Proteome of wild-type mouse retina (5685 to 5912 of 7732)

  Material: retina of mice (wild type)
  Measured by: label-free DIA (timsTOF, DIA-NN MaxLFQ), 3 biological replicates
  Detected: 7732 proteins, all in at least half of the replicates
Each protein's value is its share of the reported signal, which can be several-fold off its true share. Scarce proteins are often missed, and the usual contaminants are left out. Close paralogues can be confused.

| rank | symbol | description | abundance (ppm) |
| --- | --- | --- | --- |
| 5685 | Ogfod3 | 2-oxoglutarate and iron-dependent oxygenase domain-containing protein 3 | 10 |
| 5686 | Efnb3 | Ephrin-B3 | 10 |
| 5687 | Tubg1 | Tubulin gamma-1 chain | 10 |
| 5688 | Noct | Nocturnin | 10 |
| 5689 | Sntg2 | Gamma-2-syntrophin | 10 |
| 5690 | Mrps17 | Small ribosomal subunit protein uS17m | 10 |
| 5691 | Nrgn | Neurogranin | 10 |
| 5692 | Abca6 | ATP-binding cassette sub-family A member 6 | 10 |
| 5693 | Srxn1 | Sulfiredoxin-1 | 10 |
| 5694 | Arhgap21 | Rho GTPase-activating protein 21 | 10 |
| 5695 | Ptp4a1 | Protein tyrosine phosphatase type IVA 1 | 10 |
| 5696 | Stat2 | Signal transducer and activator of transcription 2 | 10 |
| 5697 | Mrpl44 | Large ribosomal subunit protein mL44 | 10 |
| 5698 | Edil3 | EGF-like repeat and discoidin I-like domain-containing protein 3 | 10 |
| 5699 | Kctd1 | BTB/POZ domain-containing protein KCTD1 | 10 |
| 5700 | Arsa | Arylsulfatase A | 10 |
| 5701 | Dnajc15 | DnaJ homolog subfamily C member 15 | 10 |
| 5702 | Wdr35 | WD repeat-containing protein 35 | 10 |
| 5703 | Akap5 | A-kinase anchor protein 5 | 10 |
| 5704 | Gdpd2 | Glycerophosphoinositol inositolphosphodiesterase GDPD2 | 10 |
| 5705 | Ero1b | ERO1-like protein beta | 10 |
| 5706 | Edc3 | Enhancer of mRNA-decapping protein 3 | 10 |
| 5707 | Mrpl48 | Large ribosomal subunit protein mL48 | 10 |
| 5708 | Zer1 | Protein zer-1 homolog | 10 |
| 5709 | Virma | Protein virilizer homolog | 10 |
| 5710 | Zswim8 | Zinc finger SWIM domain-containing protein 8 | 10 |
| 5711 | Rtn4ip1 | NAD(P)H oxidoreductase RTN4IP1, mitochondrial | 10 |
| 5712 | Kmt2a | Histone-lysine N-methyltransferase 2A | 10 |
| 5713 | Zscan21 | Zinc finger and SCAN domain-containing protein 21 | 10 |
| 5714 | Synpo2 | Synaptopodin-2 | 10 |
| 5715 | Ypel5 | Protein yippee-like 5 | 10 |
| 5716 | Cradd | Death domain-containing protein CRADD | 10 |
| 5717 | Tmem163 | Transmembrane protein 163 | 10 |
| 5718 | Tlk2 | Serine/threonine-protein kinase tousled-like 2 | 10 |
| 5719 | Arhgap17 | Rho GTPase-activating protein 17 | 10 |
| 5720 | Rpp40 | Ribonuclease P protein subunit p40 | 10 |
| 5721 | Rps6kb2 | Ribosomal protein S6 kinase beta-2 | 10 |
| 5722 | Lmtk3 | Serine/threonine-protein kinase LMTK3 | 10 |
| 5723 | Eif4e2 | Eukaryotic translation initiation factor 4E type 2 | 10 |
| 5724 | Cacng7 | Voltage-dependent calcium channel gamma-7 subunit | 10 |
| 5725 | Jmjd1c | Probable JmjC domain-containing histone demethylation protein 2C | 10 |
| 5726 | Smad4 | Mothers against decapentaplegic homolog 4 | 10 |
| 5727 | Senp3 | Sentrin-specific protease 3 | 10 |
| 5728 | Cdkal1 | Threonylcarbamoyladenosine tRNA methylthiotransferase | 10 |
| 5729 | Carnmt1 | Carnosine N-methyltransferase | 10 |
| 5730 | Pon3 | Serum paraoxonase/lactonase 3 | 10 |
| 5731 | Dzank1 | Double zinc ribbon and ankyrin repeat-containing protein 1 | 10 |
| 5732 | Kcnd2 | A-type voltage-gated potassium channel KCND2 | 10 |
| 5733 | Fadd | FAS-associated death domain protein | 10 |
| 5734 | Dner | Delta and Notch-like epidermal growth factor-related receptor | 10 |
| 5735 | Pigb | GPI alpha-1,2-mannosyltransferase 3 | 10 |
| 5736 | Znf131 | Zinc finger protein 131 | 10 |
| 5737 | Heatr5b | HEAT repeat-containing protein 5B | 10 |
| 5738 | Nek9 | Serine/threonine-protein kinase Nek9 | 10 |
| 5739 | Abcb10 | ATP-binding cassette sub-family B member 10, mitochondrial | 10 |
| 5740 | Mib1 | E3 ubiquitin-protein ligase MIB1 | 10 |
| 5741 | Vgf | Neurosecretory protein VGF | 10 |
| 5742 | Sybu | Syntabulin | 10 |
| 5743 | Luzp1 | Leucine zipper protein 1 | 10 |
| 5744 | Cep83 | Centrosomal protein of 83 kDa | 10 |
| 5745 | Efemp1 | EGF-containing fibulin-like extracellular matrix protein 1 | 10 |
| 5746 | Fam117b | Protein FAM117B | 10 |
| 5747 | Mlh1 | DNA mismatch repair protein Mlh1 | 10 |
| 5748 | Camkk2 | Calcium/calmodulin-dependent protein kinase kinase 2 | 10 |
| 5749 | Znf579 | Zinc finger protein 579 | 10 |
| 5750 | Nubp1 | Cytosolic Fe-S cluster assembly factor NUBP1 | 10 |
| 5751 | Hbs1l | HBS1-like protein | 10 |
| 5752 | Med1 | Mediator of RNA polymerase II transcription subunit 1 | 10 |
| 5753 | Cars2 | Probable cysteine--tRNA ligase, mitochondrial | 10 |
| 5754 | Cdk12 | Cyclin-dependent kinase 12 | 10 |
| 5755 | Gatb | Glutamyl-tRNA(Gln) amidotransferase subunit B, mitochondrial | 10 |
| 5756 | Birc6 | Dual E2 ubiquitin-conjugating enzyme/E3 ubiquitin-protein ligase BIRC6 | 10 |
| 5757 | Prelp | Prolargin | 10 |
| 5758 | Brat1 | Integrator complex assembly factor BRAT1 | 10 |
| 5759 | Pm20d2 | Xaa-Arg dipeptidase | 10 |
| 5760 | Mvb12a | Multivesicular body subunit 12A | 10 |
| 5761 | Q9D9H8 | Mitochondrial protein C2orf69 homolog | 10 |
| 5762 | Zeb2 | Zinc finger E-box-binding homeobox 2 | 10 |
| 5763 | Itch | E3 ubiquitin-protein ligase Itchy | 10 |
| 5764 | Ikbkb | Inhibitor of nuclear factor kappa-B kinase subunit beta | 10 |
| 5765 | Pde8a | High affinity cAMP-specific and IBMX-insensitive 3',5'-cyclic phosphodiesterase 8A | 10 |
| 5766 | Phlpp2 | PH domain leucine-rich repeat-containing protein phosphatase 2 | 10 |
| 5767 | Clvs1 | Clavesin-1 | 10 |
| 5768 | Knop1 | Lysine-rich nucleolar protein 1 | 9.9 |
| 5769 | Srbd1 | S1 RNA-binding domain-containing protein 1 | 9.9 |
| 5770 | Fchsd2 | F-BAR and double SH3 domains protein 2 | 9.9 |
| 5771 | Coq5 | 2-methoxy-6-polyprenyl-1,4-benzoquinol methylase, mitochondrial | 9.9 |
| 5772 | Kcnma1 | Calcium-activated potassium channel subunit alpha-1 | 9.9 |
| 5773 | Rnaseh2a | Ribonuclease H2 subunit A | 9.9 |
| 5774 | Nrip3 | Nuclear receptor-interacting protein 3 | 9.9 |
| 5775 | Cx3cl1 | Fractalkine | 9.9 |
| 5776 | Doc2b | Double C2-like domain-containing protein beta | 9.9 |
| 5777 | Rrp36 | Ribosomal RNA processing protein 36 homolog | 9.9 |
| 5778 | Sorbs3 | Vinexin | 9.9 |
| 5779 | Xylb | Xylulose kinase | 9.9 |
| 5780 | Scn3a | Sodium channel protein type 3 subunit alpha | 9.9 |
| 5781 | Pcolce | Procollagen C-endopeptidase enhancer 1 | 9.9 |
| 5782 | Sgsm1 | Small G protein signaling modulator 1 | 9.9 |
| 5783 | Rhbdl3 | Rhomboid-related protein 3 | 9.9 |
| 5784 | Slco4a1 | Solute carrier organic anion transporter family member 4A1 | 9.9 |
| 5785 | Slc17a8 | Vesicular glutamate transporter 3 | 9.9 |
| 5786 | Polr1f | DNA-directed RNA polymerase I subunit RPA43 | 9.9 |
| 5787 | Rgs20 | Regulator of G-protein signaling 20 | 9.9 |
| 5788 | Pex13 | Peroxisomal membrane protein PEX13 | 9.9 |
| 5789 | Ostm1 | Osteopetrosis-associated transmembrane protein 1 | 9.9 |
| 5790 | Tmem70 | Transmembrane protein 70, mitochondrial | 9.9 |
| 5791 | Mios | GATOR2 complex protein MIOS | 9.9 |
| 5792 | Tmem126b | Complex I assembly factor TMEM126B, mitochondrial | 9.9 |
| 5793 | Trmt1 | tRNA (guanine(26)-N(2))-dimethyltransferase | 9.8 |
| 5794 | Mrpl4 | Large ribosomal subunit protein uL4m | 9.8 |
| 5795 | Slc33a1 | Acetyl-coenzyme A transporter 1 | 9.8 |
| 5796 | Acsl4 | Long-chain-fatty-acid--CoA ligase 4 | 9.8 |
| 5797 | Gfra1 | GDNF family receptor alpha-1 | 9.8 |
| 5798 | Vps39 | Vam6/Vps39-like protein | 9.8 |
| 5799 | Kctd5 | BTB/POZ domain-containing protein KCTD5 | 9.8 |
| 5800 | Itih4 | Inter alpha-trypsin inhibitor, heavy chain 4 | 9.8 |
| 5801 | Unc5c | Netrin receptor UNC5C | 9.8 |
| 5802 | Sec61a2 | Protein transport protein Sec61 subunit alpha isoform 2 | 9.8 |
| 5803 | Lrp4 | Low-density lipoprotein receptor-related protein 4 | 9.8 |
| 5804 | Gramd4 | GRAM domain-containing protein 4 | 9.8 |
| 5805 | Fbxo38 | F-box only protein 38 | 9.8 |
| 5806 | Trmu | Mitochondrial tRNA-specific 2-thiouridylase 1 | 9.8 |
| 5807 | Tmem143 | Transmembrane protein 143 | 9.8 |
| 5808 | Ccser1 | Serine-rich coiled-coil domain-containing protein 1 | 9.8 |
| 5809 | Abca7 | ATP-binding cassette sub-family A member 7 | 9.8 |
| 5810 | Rpl7l1 | Large ribosomal subunit protein uL30-like 1 | 9.8 |
| 5811 | Galnt13 | Polypeptide N-acetylgalactosaminyltransferase 13 | 9.8 |
| 5812 | Cacng4 | Voltage-dependent calcium channel gamma-4 subunit | 9.8 |
| 5813 | Alg9 | Alpha-1,2-mannosyltransferase ALG9 | 9.8 |
| 5814 | Slc12a4 | Solute carrier family 12 member 4 | 9.8 |
| 5815 | Chd8 | Chromodomain-helicase-DNA-binding protein 8 | 9.8 |
| 5816 | Unc13b | Protein unc-13 homolog B | 9.7 |
| 5817 | Map3k4 | Mitogen-activated protein kinase kinase kinase 4 | 9.7 |
| 5818 | Gprasp1 | G-protein coupled receptor-associated sorting protein 1 | 9.7 |
| 5819 | Pptc7 | Protein phosphatase PTC7 homolog | 9.7 |
| 5820 | Vps4b | Vacuolar protein sorting-associated protein 4B | 9.7 |
| 5821 | Anapc5 | Anaphase-promoting complex subunit 5 | 9.7 |
| 5822 | Shprh | E3 ubiquitin-protein ligase SHPRH | 9.7 |
| 5823 | Nkrf | NF-kappa-B-repressing factor | 9.7 |
| 5824 | Rfc2 | Replication factor C subunit 2 | 9.7 |
| 5825 | Susd3 | Sushi domain-containing protein 3 | 9.7 |
| 5826 | Lrrc45 | Leucine-rich repeat-containing protein 45 | 9.7 |
| 5827 | Fetub | Fetuin-B | 9.7 |
| 5828 | Dvl3 | Segment polarity protein dishevelled homolog DVL-3 | 9.7 |
| 5829 | Spint2 | Kunitz-type protease inhibitor 2 | 9.7 |
| 5830 | Tspan31 | Tetraspanin-31 | 9.7 |
| 5831 | Ccnk | Cyclin-K | 9.7 |
| 5832 | Man1b1 | Endoplasmic reticulum mannosyl-oligosaccharide 1,2-alpha-mannosidase | 9.7 |
| 5833 | Entpd4 | Ectonucleoside triphosphate diphosphohydrolase 4 | 9.7 |
| 5834 | Dffb | DNA fragmentation factor subunit beta | 9.7 |
| 5835 | Sox8 | Transcription factor SOX-8 | 9.7 |
| 5836 | Myd88 | Myeloid differentiation primary response protein MyD88 | 9.7 |
| 5837 | Fhod3 | FH1/FH2 domain-containing protein 3 | 9.7 |
| 5838 | Eef1akmt1 | EEF1A lysine methyltransferase 1 | 9.7 |
| 5839 | Znf32 | Zinc finger protein 32 | 9.7 |
| 5840 | Tut4 | Terminal uridylyltransferase 4 | 9.7 |
| 5841 | Tgs1 | Trimethylguanosine synthase | 9.6 |
| 5842 | Galns | N-acetylgalactosamine-6-sulfatase | 9.6 |
| 5843 | Pam | Peptidyl-glycine alpha-amidating monooxygenase | 9.6 |
| 5844 | Gab2 | GRB2-associated-binding protein 2 | 9.6 |
| 5845 | Cpne4 | Copine-4 | 9.6 |
| 5846 | Flrt3 | Leucine-rich repeat transmembrane protein FLRT3 | 9.6 |
| 5847 | Npr2 | Atrial natriuretic peptide receptor 2 | 9.6 |
| 5848 | Polr2m | DNA-directed RNA polymerase II subunit GRINL1A | 9.6 |
| 5849 | Pecam1 | Platelet endothelial cell adhesion molecule | 9.6 |
| 5850 | Arsg | Arylsulfatase G | 9.6 |
| 5851 | Rpp38 | Ribonuclease P protein subunit p38 | 9.6 |
| 5852 | Prr14 | Proline-rich protein 14 | 9.6 |
| 5853 | Mpg | DNA-3-methyladenine glycosylase | 9.6 |
| 5854 | Tyr | Tyrosinase | 9.6 |
| 5855 | Mid1ip1 | Mid1-interacting protein 1 | 9.6 |
| 5856 | Mcmbp | Mini-chromosome maintenance complex-binding protein | 9.6 |
| 5857 | Qtrt2 | Queuine tRNA-ribosyltransferase accessory subunit 2 | 9.6 |
| 5858 | Aplf | Aprataxin and PNK-like factor | 9.6 |
| 5859 | Ppp1r16a | Protein phosphatase 1 regulatory subunit 16A | 9.6 |
| 5860 | Me3 | NADP-dependent malic enzyme, mitochondrial | 9.6 |
| 5861 | Kcnb2 | Potassium voltage-gated channel subfamily B member 2 | 9.6 |
| 5862 | Ngef | Ephexin-1 | 9.6 |
| 5863 | Wdr45 | WD repeat domain phosphoinositide-interacting protein 4 | 9.5 |
| 5864 | Jakmip1 | Janus kinase and microtubule-interacting protein 1 | 9.5 |
| 5865 | Srgap1 | SLIT-ROBO Rho GTPase-activating protein 1 | 9.5 |
| 5866 | Far1 | Fatty acyl-CoA reductase 1 | 9.5 |
| 5867 | Ndufaf7 | Protein arginine methyltransferase NDUFAF7, mitochondrial | 9.5 |
| 5868 | Cep250 | Centrosome-associated protein CEP250 | 9.5 |
| 5869 | Nop9 | Nucleolar protein 9 | 9.5 |
| 5870 | Mrpl23 | Large ribosomal subunit protein uL23m | 9.5 |
| 5871 | Rims3 | Regulating synaptic membrane exocytosis protein 3 | 9.5 |
| 5872 | Lrp1b | Low-density lipoprotein receptor-related protein 1B | 9.5 |
| 5873 | Agpat4 | 1-acyl-sn-glycerol-3-phosphate acyltransferase delta | 9.5 |
| 5874 | Ddr1 | Epithelial discoidin domain-containing receptor 1 | 9.5 |
| 5875 | Mzt2 | Mitotic-spindle organizing protein 2 | 9.5 |
| 5876 | Ltv1 | Protein LTV1 homolog | 9.5 |
| 5877 | Ccpg1 | Cell cycle progression protein 1 | 9.5 |
| 5878 | Nsd3 | Histone-lysine N-methyltransferase NSD3 | 9.4 |
| 5879 | Lss | Lanosterol synthase | 9.4 |
| 5880 | Bag3 | BAG family molecular chaperone regulator 3 | 9.4 |
| 5881 | Slc25a36 | Solute carrier family 25 member 36 | 9.4 |
| 5882 | Dnajc27 | DnaJ homolog subfamily C member 27 | 9.4 |
| 5883 | Sars2 | Serine--tRNA ligase, mitochondrial | 9.4 |
| 5884 | Flnc | Filamin-C | 9.4 |
| 5885 | Mrpl28 | Large ribosomal subunit protein bL28m | 9.4 |
| 5886 | Ica1 | Islet cell autoantigen 1 | 9.4 |
| 5887 | Mad2l1bp | MAD2L1-binding protein | 9.4 |
| 5888 | Zfp36l2 | mRNA decay activator protein ZFP36L2 | 9.4 |
| 5889 | Hepacam | Hepatic and glial cell adhesion molecule | 9.4 |
| 5890 | Nudt18 | 8-oxo-dGDP phosphatase NUDT18 | 9.4 |
| 5891 | Scarb1 | Scavenger receptor class B member 1 | 9.4 |
| 5892 | Znf691 | Zinc finger protein 691 | 9.4 |
| 5893 | Nckipsd | NCK-interacting protein with SH3 domain | 9.4 |
| 5894 | Syvn1 | E3 ubiquitin-protein ligase synoviolin | 9.4 |
| 5895 | Rfx3 | Transcription factor RFX3 | 9.4 |
| 5896 | Rabgap1l | Rab GTPase-activating protein 1-like | 9.4 |
| 5897 | Gfod2 | Glucose-fructose oxidoreductase domain-containing protein 2 | 9.4 |
| 5898 | Gpam | Glycerol-3-phosphate acyltransferase 1, mitochondrial | 9.4 |
| 5899 | Samd4b | Protein Smaug homolog 2 | 9.3 |
| 5900 | Unc13c | Protein unc-13 homolog C | 9.3 |
| 5901 | Ift80 | Intraflagellar transport protein 80 homolog | 9.3 |
| 5902 | Arrb2 | Beta-arrestin-2 | 9.3 |
| 5903 | Sphk1 | Sphingosine kinase 1 | 9.3 |
| 5904 | Sh3bp1 | SH3 domain-binding protein 1 | 9.3 |
| 5905 | Zmat4 | Zinc finger matrin-type protein 4 | 9.3 |
| 5906 | Akt2 | RAC-beta serine/threonine-protein kinase | 9.3 |
| 5907 | Limd1 | LIM domain-containing protein 1 | 9.3 |
| 5908 | Slc35a1 | CMP-sialic acid transporter | 9.3 |
| 5909 | Lrrc4c | Leucine-rich repeat-containing protein 4C | 9.3 |
| 5910 | Specc1l | Cytospin-A | 9.3 |
| 5911 | Grik1 | Glutamate receptor ionotropic, kainate 1 | 9.3 |
| 5912 | Map4k2 | Mitogen-activated protein kinase kinase kinase kinase 2 | 9.3 |